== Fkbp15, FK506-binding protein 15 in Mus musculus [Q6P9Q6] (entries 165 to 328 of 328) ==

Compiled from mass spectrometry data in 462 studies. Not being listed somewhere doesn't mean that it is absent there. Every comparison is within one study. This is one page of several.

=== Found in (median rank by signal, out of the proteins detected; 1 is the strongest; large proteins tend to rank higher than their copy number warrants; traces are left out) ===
• retina — rank 3000 of 6100 (5 studies, 1800 to 3900)
• LM3 cells — rank 2900 of 5800 (1 study)
• small intestine — rank 3000 of 6000 (2 studies, 2800 to 3200)
• thoracic aorta — rank 3400 of 7900 (1 study)
• hematopoietic progenitor cells — rank 3100 of 6600 (1 study)
• Y1 cells — rank 2300 of 3400 (1 study)
• posterior presomitic mesoderm — rank 3400 of 7400 (1 study)
• hippocampus — rank 2900 of 5400 (16 studies, middle half 2400 to 3200)
• prefrontal cortex — rank 3100 of 6200 (3 studies, 2200 to 3300)
• neocortex — rank 2900 of 5100 (1 study)
• iKras PDAC cells — rank 2900 of 5100 (1 study)
• striatum — rank 3000 of 5700 (7 studies, 1300 to 4200)
• pluripotent stem cells — rank 3400 of 7000 (1 study)
• cortical cultures (Mus musculus with Human alphaherpesvirus 1) — rank 2600 of 4100 (1 study)
• skeletal muscle — rank 3500 of 7500 (2 studies, 3400 to 3700)
• preMegE bone marrow progenitors — rank 2600 of 4200 (1 study)
• pancreatic islets — rank 3500 of 7200 (4 studies, 2100 to 4500)
• embryonic stem cells — rank 3200 of 5900 (14 studies, middle half 2900 to 3700)
• left atrium — rank 3100 of 5500 (1 study)
• left ventricle — rank 2900 of 4900 (1 study)
• cortical cultures — rank 2700 of 4200 (1 study)
• anterior presomitic mesoderm — rank 3600 of 7500 (1 study)
• jejunum — rank 3700 of 7600 (2 studies, 2900 to 4500)
• back skin — rank 2500 of 3600 (1 study)
• C2C12 cells — rank 3300 of 6100 (2 studies, 3200 to 3300)
• T-cell blasts — rank 2700 of 4100 (1 study)
• bEnd.3 cells — rank 3100 of 5300 (2 studies, 2700 to 3400)
• nucleus pulposus — rank 2800 of 4300 (1 study)
• right atrium — rank 3200 of 5500 (2 studies, 2800 to 3500)
• brainstem — rank 3000 of 5000 (2 studies, 1500 to 4600)
• liver-recruited macrophages — rank 2900 of 4600 (1 study)
• blastocyst — rank 3100 of 5100 (2 studies, 2100 to 4000)
• embryo — rank 3200 of 5400 (2 studies, 3000 to 3400)
• primary hepatocytes — rank 3100 of 4900 (2 studies, 2700 to 3400)
• somites — rank 3800 of 7500 (1 study)
• right ventricle — rank 3100 of 5100 (1 study)
• aorta — rank 3100 of 4800 (1 study)
• Hepa 1-6 cells — rank 3900 of 7800 (1 study)
• kidney medullary cells — rank 2900 of 4200 (1 study)
• brown adipose tissue — rank 3400 of 6000 (5 studies, 1300 to 3900)
• mammary xenograft tumor (Homo sapiens with Mus musculus) — rank 4000 of 8100 (1 study)
• lung adenocarcinoma cells — rank 3300 of 5500 (1 study)
• primary myoblasts — rank 3500 of 6000 (1 study)
• cecum — rank 2900 of 4200 (1 study)
• cortex — rank 3700 of 6700 (1 study)
• head — rank 3500 of 5800 (1 study)
• neural retina — rank 3400 of 5300 (1 study)
• intestinal organoids — rank 3200 of 4600 (1 study)
• muscle stem cells — rank 3600 of 5800 (2 studies, 3300 to 3900)
• gastruloids — rank 3400 of 5000 (1 study)
• cancer-associated fibroblasts — rank 3600 of 5500 (1 study)
• cerebellum — rank 4100 of 6600 (5 studies, 2400 to 4500)
• embryonic cerebral cortex — rank 4000 of 6200 (2 studies, 3400 to 4600)
• kidney tubules — rank 4000 of 6100 (2 studies, 3700 to 4400)
• Neuro-2a cells — rank 4500 of 7200 (2 studies, 4100 to 4800)
• round spermatids — rank 4500 of 7000 (1 study)
• pancreatic cancer cells — rank 4700 of 7100 (1 study)

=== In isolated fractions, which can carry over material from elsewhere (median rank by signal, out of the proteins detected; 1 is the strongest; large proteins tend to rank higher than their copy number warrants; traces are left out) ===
• bone marrow-derived dendritic cells, phagosomes — rank 62 of 2300 (1 study)
• B16-F10 cells, protein aggregates — rank 74 of 1400 (1 study)
• bone marrow-derived macrophages, phagosomes — rank 200 of 2100 (1 study)
• liver, extracellular matrix — rank 640 of 2800 (1 study)
• brain endothelial cells, extracellular vesicles — rank 940 of 4900 (1 study)
• bone marrow, membranes — rank 1400 of 8900 (1 study)
• liver, post-nuclear supernatant — rank 950 of 3800 (1 study)
• MH-S cells, extracellular vesicles — rank 1200 of 4300 (1 study)
• heart left ventricle, soluble fraction — rank 1500 of 5500 (1 study)
• bone marrow neutrophils, neutrophil extracellular traps — rank 1400 of 4600 (1 study)
• cerebral cortex, synaptoneurosomes — rank 2100 of 8600 (1 study)

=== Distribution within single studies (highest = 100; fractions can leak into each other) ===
• glomerular endothelial cells 100, mesangial cells 48, podocytes 32
• kidney 100, spleen 90, bone marrow 85, liver 82, down to heart 32

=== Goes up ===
• cytoplasmic fraction of bone marrow cells from INR leukemic mice co-cultured with bone marrow endothelial cells; Compound 27 Elovl1 inhibitor (5 days) vs vehicle: 1.5× (n=3)
• corpus callosum of mice; lysolecithin lesion at 7 dpi vs no injection: 1.6× (n=4)
• corpus callosum of mice; lysolecithin lesion at 14 dpi vs no injection: 1.5× (n=5)
• mouse embryonic stem cell lines cultured in 2i medium without feeders; NOD vs B6 strain background: 1.8× (n=9)
• epididymal visceral white adipose tissue of mice; 8 weeks high-fat diet vs 8 weeks regular chow: 4.5× (n=5)
• epididymal visceral white adipose tissue of mice; 4 weeks high-fat diet then 4 weeks chow vs 8 weeks regular chow: 7.5× (n=5)
• medium conditioned for 24 h by gonadal white adipose tissue adipocytes from high-fat-diet-fed mice; medium from Atg7 knockout adipocytes vs medium from wild type adipocytes, both on high-fat diet: 1.5× (n=4)
• neutrophils differentiated from mouse Hoxb8 cells for 4 days vs mouse Hoxb8 cell-derived progenitors, before differentiation; day 4 neutrophils vs day 0 progenitors, control cells: 2.3× (n=3)
• kidney of adult mice; unilateral ureteral obstruction vs sham operation: 1.7× (n=5)
• leukemia stem cell-enriched GFP+Kit+ bone marrow cells from mice transplanted with LSK cells transduced with an oncogene; AML1-ETO-driven vs MLL-AF9-driven leukemia: 1.6× (n=4)
• oocyte-like cells (mini-oocytes) induced in culture from mouse embryonic stem cells vs fully grown oocytes collected from ovaries of mice; 4F mini-oocytes (day 21) vs in vivo fully grown oocytes: 1.7× (n=3)
• oocyte-like cells (mini-oocytes) induced in culture from mouse embryonic stem cells vs fully grown oocytes collected from ovaries of mice; 8F mini-oocytes (day 21) vs in vivo fully grown oocytes: 2.1× (n=3)
• sorted blood reticulocytes of mice; Ube2h conditional knockout vs wild type: 1.3× (n=3)
• right ventricle of adult mice; high-fat diet, L-NAME and chronic hypoxia vs standard chow diet: 2.9× (n=4)
• right ventricle of adult mice; chronic hypoxia vs standard chow diet (normoxia): 2.7× (n=4)
• testes of adult mice; Mov10l1 conditional knockout vs littermate control: 1.8× (n=5)

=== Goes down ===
• primary B cells from mouse lymph nodes; activated vs naive: 2.7× (n=3)
• B cells purified from lymph nodes of adult C57BL/6 mice; anti-IgM (40 h) vs naive: 1.6× (n=3)
• B cells purified from lymph nodes of adult C57BL/6 mice; anti-IgM + anti-CD40 (40 h) vs naive: 1.8× (n=3)
• B cells purified from lymph nodes of adult C57BL/6 mice; anti-IgM + anti-CD40 + IL-4 (40 h) vs naive: 1.7× (n=3)
• B cells purified from lymph nodes of adult C57BL/6 mice; anti-IgM + IL-4 (40 h) vs naive: 1.6× (n=3)
• mouse embryonic fibroblasts and early iPSC colonies during reprogramming with Yamanaka factors; CYLD-deficient vs wild-type, day 3 of reprogramming: 1.6× (n=3)
• mouse embryonic fibroblasts and early iPSC colonies during reprogramming with Yamanaka factors; CYLD-deficient vs wild-type, day 4 of reprogramming: 2× (n=3)
• mouse embryonic stem cells (E14TG2a) differentiated towards epiblast-like cells; 48 h of epiblast-like cell induction vs untreated: 2.7× (n=4)
• mouse embryonic stem cells (E14TG2a) differentiated towards epiblast-like cells; 72 h of epiblast-like cell induction vs untreated: 3.9× (n=4)
• mouse E14Tg2a embryonic stem cells; serum/LIF steady state vs 2iL ground state: 2.4× (n=3)
• mouse E14Tg2a embryonic stem cells; epiblast-like stem cells (72 h) vs 2iL ground state: 2.4× (n=3)
• mouse E14Tg2a embryonic stem cells; 2iL to serum/LIF for 1 day vs 2iL: 2.1× (n=3)
• mouse E14Tg2a embryonic stem cells; 2iL to serum/LIF for 3 days vs 2iL: 3.1× (n=3)
• mouse E14Tg2a embryonic stem cells; 2iL to serum/LIF for 7 days vs 2iL: 2× (n=3)
• epiblast-like cells differentiated for 48 h from mouse J1 embryonic stem cells vs naive mouse J1 embryonic stem cells cultured in 2i/LIF; epiblast-like cells (48 h differentiation) vs naive embryonic stem cells, both wild type: 1.6× (n=3)
• immortalized mouse macrophages (wild type); LPS (24 h) vs untreated: 1.5× (n=3)
• immortalized mouse macrophages with CRISPR MARCKS knockout; LPS (6 h) vs untreated, in MARCKS knockout cells: 1.5× (n=3)
• immortalized mouse macrophages with CRISPR MARCKS knockout; LPS (24 h) vs untreated, in MARCKS knockout cells: 1.9× (n=3)
• oocytes isolated from mouse ovaries; postnatal day 15 vs day 10: 1.5× (n=6)
• primary hepatocytes isolated from liver of adult male C57BL/6NTac mice and 2D-cultured vs liver of adult male C57BL/6NTac mice; 24 h 2D culture of primary hepatocytes vs whole liver: 2.5× (n=8)

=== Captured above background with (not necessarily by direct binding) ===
• streptavidin pull-downs from brainstem of adult mice; TH-Cre;Rosa26-TurboID biotinylated-protein pull-down vs wild-type without TurboID: 2.1× (n=3)
• chromatin immunoprecipitates from formaldehyde-crosslinked lung of C57BL/6N mice; BMAL1 pull-down vs IgG control, ZT7: quantified only in BMAL1 ZT7 (n=3)
• streptavidin pull-downs from plantar paw skin of adult mice fed biotin water; Advillin-Cre TurboID vs Cre-negative control, both given biotin water: 2.3× (n=9)
• pull-downs with biotinylated peptides from sciatic nerve axoplasm of mice; R3 peptide pull-down vs A3 control peptide pull-down: quantified only in R3 peptide (n=3)
• pull-downs with biotinylated peptides from sciatic nerve axoplasm of mice; R4 peptide pull-down vs N4 control peptide pull-down: quantified only in R4 peptide (n=3)

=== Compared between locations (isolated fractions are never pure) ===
• Mus musculus; isolated brain endothelial cells vs full brain tissue: 3.2× higher (n=4)
• Mus musculus; GFP-positive interneurons vs GFP-negative cells, both from sham mice: 1.7× lower (n=6)
• Mus musculus; GFP-positive interneurons vs GFP-negative cells, both sham: 2.5× lower (n=6)
• Mus musculus; distal vs proximal colon epithelium: 1.7× lower (n=4)
• Mus musculus; liver vs brain: 1.4× higher (n=2)
• Mus musculus; mesangial cells vs endothelial cells: 2× lower (n=5)
• Mus musculus; podocytes vs endothelial cells: 2.6× lower (n=5)
• heart tissue of mice; right atrium vs right ventricle: 1.6× higher (n=3)

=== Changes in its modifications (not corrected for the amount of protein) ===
• S1017 phosphorylation (Q6P9Q6): mouse 3T3-L1 adipocytes differentiated in culture; antimycin A vs untreated, both insulin-stimulated: 4.8× higher (n=4)
• S1017 phosphorylation (Q6P9Q6): mouse 3T3-L1 adipocytes differentiated in culture; antimycin A vs untreated, both unstimulated: 3.3× higher (n=4)
• S1018 phosphorylation (Q6P9Q6): mouse Ba/F3 pro-B cells expressing JAK2; JAK2 V617F vs wild-type JAK2, both untreated: quantified only in V617F untreated (n=4)
• S1091 phosphorylation (Q6P9Q6): mouse embryonic stem cells (E14TG2a) differentiated towards epiblast-like cells; 72 h of epiblast-like cell induction vs untreated: 5.8× lower (n=4)
• S1091 phosphorylation (Q6P9Q6): quiescent primary lung fibroblasts from mice, grown to confluence in culture; 32 °C vs 37 °C, both in 350 mOsm/l medium: 1.3× higher (n=2)
• S1091 and/or T1093 phosphorylation (Q6P9Q6): mouse 3T3-L1 adipocytes differentiated in culture; dexamethasone vs untreated, both insulin-stimulated: 1.7× lower (n=4)
• S1091 and/or T1093 phosphorylation (Q6P9Q6): mouse 3T3-L1 adipocytes differentiated in culture; dexamethasone vs untreated, both unstimulated: 1.6× lower (n=4)
• S1091 and/or T1093 phosphorylation (Q6P9Q6): mouse 3T3-L1 adipocytes differentiated in culture; TNF vs untreated, both unstimulated: 1.6× lower (n=4)
• S1108 phosphorylation (Q6P9Q6): quiescent primary lung fibroblasts from mice, grown to confluence in culture; 32 °C vs 37 °C, both in 350 mOsm/l medium: 1.4× higher (n=2)
• S1127 phosphorylation (Q6P9Q6): hippocampus of adult male C57BL/6N mice; pilocarpine-induced status epilepticus vs mock treatment, both 24 h after, diazepam given to both: 1.8× higher (n=4)
• S1157 phosphorylation (Q6P9Q6): mouse Ba/F3 cells expressing FLT3-ITD with the insertion in the juxtamembrane domain; quizartinib (24 h) vs untreated: 2.2× lower (n=4)
• S1159 phosphorylation (Q6P9Q6): mouse Ba/F3 pro-B cells expressing JAK2; JAK2 V617F vs wild-type JAK2, both untreated: 2.7× higher (n=4)
• S1159 phosphorylation (Q6P9Q6): cortex of 4-6 week-old mice; TrkC D240A;D242A knock-in vs wild type: 1.8× lower (n=4)
• S1159 phosphorylation (Q6P9Q6): mouse embryonic stem cells (E14TG2a) differentiated towards epiblast-like cells; 72 h of epiblast-like cell induction vs untreated: 3× lower (n=4)
• S1190 phosphorylation (Q6P9Q6): mouse Ba/F3 pro-B cells expressing JAK2; ruxolitinib and EPO vs EPO alone, wild-type JAK2: 2.6× lower (n=4)
• S1190 phosphorylation (Q6P9Q6): cultured hippocampal neurons from mouse embryos (DIV21); high KCl (56 mM, 5 min) vs low KCl (5.6 mM, 5 min): 1.5× lower (n=4)
• S14 phosphorylation (Q6P9Q6): Erk1-knockout, Erk2-null mouse embryonic stem cells expressing analogue-sensitive Erk2 Q103A and inducible cRAF-ErT2; 4OHT induction of cRAF-ErT2 (2 h) vs non-induced, both with DMSO: 2.9× higher (n=3)
• S14 phosphorylation (Q6P9Q6): Erk1-knockout, Erk2-null mouse embryonic stem cells expressing analogue-sensitive Erk2 Q103A and inducible cRAF-ErT2; 1-NM-PP1 vs DMSO pretreatment, both with 4OHT induction: 2.4× lower (n=3)
• S14 phosphorylation (Q6P9Q6): quiescent primary lung fibroblasts from mice, grown to confluence in culture; 32 °C vs 37 °C, both in 350 mOsm/l medium: 1.6× lower (n=2)
• S294 phosphorylation (Q6P9Q6): mouse Ba/F3 pro-B cells expressing JAK2; JAK2 V617F vs wild-type JAK2, both untreated: quantified only in WT untreated (n=4)
• S300 phosphorylation (Q6P9Q6): mouse Ba/F3 pro-B cells expressing JAK2 V617F; MEK inhibitor vs DMSO: quantified only in DMSO (n=4)
• S306 phosphorylation (Q6P9Q6): mouse Ba/F3 pro-B cells expressing JAK2; ruxolitinib and EPO vs EPO alone, wild-type JAK2: 1.8× higher (n=4)
• S310 phosphorylation (Q6P9Q6): mouse 3T3-L1 adipocytes differentiated in culture; dexamethasone vs untreated, both unstimulated: 1.8× lower (n=4)
• S310 phosphorylation (Q6P9Q6): mouse Ba/F3 pro-B cells expressing JAK2; EPO vs untreated, wild-type JAK2: 3.7× lower (n=4)
• S310 phosphorylation (Q6P9Q6): mouse Ba/F3 pro-B cells expressing JAK2; ruxolitinib and EPO vs EPO alone, wild-type JAK2: 4.4× higher (n=4)
• S315 phosphorylation (Q6P9Q6): mouse 3T3-L1 adipocytes differentiated in culture; insulin (100 nM, 10 min) vs no insulin, in dexamethasone-treated cells: 3× lower (n=4)
• S315 phosphorylation (Q6P9Q6): mouse 3T3-L1 adipocytes differentiated in culture; insulin (100 nM, 10 min) vs no insulin, in antimycin A-treated cells: 2.6× lower (n=4)
• S317 phosphorylation (Q6P9Q6): mouse 3T3-L1 adipocytes differentiated in culture; insulin (100 nM, 10 min) vs no insulin, in control cells: 6.6× lower (n=6)
• S317 phosphorylation (Q6P9Q6): mouse 3T3-L1 adipocytes differentiated in culture; insulin (100 nM, 10 min) vs no insulin, in dexamethasone-treated cells: 3.1× lower (n=4)
• S317 phosphorylation (Q6P9Q6): mouse 3T3-L1 adipocytes differentiated in culture; insulin (100 nM, 10 min) vs no insulin, in TNF-treated cells: 3.4× lower (n=4)
• S317 phosphorylation (Q6P9Q6): mouse 3T3-L1 adipocytes differentiated in culture; insulin (100 nM, 10 min) vs no insulin, in MPQ-treated cells: 6.3× lower (n=4)
• S317 phosphorylation (Q6P9Q6): mouse 3T3-L1 adipocytes differentiated in culture; insulin (100 nM, 10 min) vs no insulin, in antimycin A-treated cells: 3.1× lower (n=4)
• S319 phosphorylation (Q6P9Q6): mouse 3T3-L1 adipocytes differentiated in culture; insulin (100 nM, 10 min) vs no insulin, in control cells: 4.5× lower (n=6)
• S344 phosphorylation (Q6P9Q6): 3T3-L1 adipocytes differentiated in culture from fibroblasts; insulin stimulation vs no insulin, both untreated: 9.3× higher (n=4)
• S344 phosphorylation (Q6P9Q6): mouse 3T3-L1 adipocytes differentiated in culture; insulin (100 nM, 10 min) vs no insulin, in control cells: 7.1× higher (n=6)
• S344 phosphorylation (Q6P9Q6): mouse 3T3-L1 adipocytes differentiated in culture; insulin (100 nM, 10 min) vs no insulin, in dexamethasone-treated cells: 6.9× higher (n=4)
• S344 phosphorylation (Q6P9Q6): mouse 3T3-L1 adipocytes differentiated in culture; insulin (100 nM, 10 min) vs no insulin, in MPQ-treated cells: 12× higher (n=4)
• S344 phosphorylation (Q6P9Q6): mouse 3T3-L1 adipocytes differentiated in culture; insulin (100 nM, 10 min) vs no insulin, in antimycin A-treated cells: 5.7× higher (n=4); this study has 2 more such comparisons
• S344 phosphorylation (Q6P9Q6): ULK1/ULK2 double knockout mouse embryonic fibroblasts; HBSS starvation (1 h) vs fed DMEM, in ULK1-re-expressing cells: 6.7× lower (n=5)
• S344 phosphorylation (Q6P9Q6): mouse embryonic stem cells (E14TG2a) differentiated towards epiblast-like cells; 72 h of epiblast-like cell induction vs untreated: quantified only in 0 min (n=4)
• S346 phosphorylation (Q6P9Q6): mouse 3T3-L1 adipocytes differentiated in culture; insulin (100 nM, 10 min) vs no insulin, in TNF-treated cells: 4.7× higher (n=4)
• T1093 phosphorylation (Q6P9Q6): mouse Ba/F3 pro-B cells expressing JAK2; JAK2 V617F vs wild-type JAK2, both untreated: 1.5× higher (n=4)
• T1093 phosphorylation (Q6P9Q6): mouse embryonic stem cells (E14TG2a) differentiated towards epiblast-like cells; 72 h of epiblast-like cell induction vs untreated: 5× lower (n=4)
• T1178 phosphorylation (Q6P9Q6): mouse 3T3-L1 adipocytes differentiated in culture; chronic insulin vs untreated, both insulin-stimulated: 2.3× lower (n=4)
• T350 phosphorylation (Q6P9Q6): mouse 3T3-L1 adipocytes differentiated in culture; insulin (100 nM, 10 min) vs no insulin, in dexamethasone-treated cells: 11× higher (n=4)